# NDUFA4 (Cytochrome c oxidase subunit NDUFA4) in Macaca mulatta

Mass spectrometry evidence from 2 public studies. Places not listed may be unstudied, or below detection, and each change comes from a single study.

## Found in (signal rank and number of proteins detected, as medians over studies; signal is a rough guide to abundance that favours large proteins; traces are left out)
heart [#43 of 3300 (1 study)]
frontal pole [#120 of 6000 (1 study)]
kidney [#130 of 5900 (1 study)]
hypothalamus [#140 of 6100 (1 study)]
supramarginal gyrus [#160 of 6200 (1 study)]
superior temporal gyrus [#160 of 6000 (1 study)]
hippocampus [#160 of 5800 (1 study)]
thymus [#250 of 6800 (1 study)]
adrenal gland [#310 of 7100 (1 study)]
liver [#280 of 4900 (1 study)]
skeletal muscle [#200 of 2000 (1 study)]
duodenum [#340 of 5900 (1 study)]
primary visual cortex [#160 of 1200 (1 study)]
thyroid gland [#350 of 5000 (1 study)]
stomach [#460 of 6600 (1 study)]
entorhinal cortex [#210 of 1300 (1 study)]
pancreas [#470 of 5300 (1 study)]
spleen [#590 of 6400 (1 study)]
dorsolateral prefrontal cortex [#260 of 1100 (1 study)]
skin of back [#620 of 5300 (1 study)]
lung [#670 of 6200 (1 study)]
facial skin [#510 of 3400 (1 study)]
cecum [#740 of 6500 (1 study)]
fallopian tube [#790 of 6400 (1 study)]
pituitary gland [#890 of 7200 (1 study)]
aortic arch [#760 of 4800 (1 study)]
carotid artery [#780 of 4500 (1 study)]
ileocecum [#980 of 5300 (1 study)]
uterus [#940 of 4800 (1 study)]
femoral artery [#940 of 3500 (1 study)]
femoral vein [#1100 of 3300 (1 study)]
ovary [#1600 of 4400 (1 study)]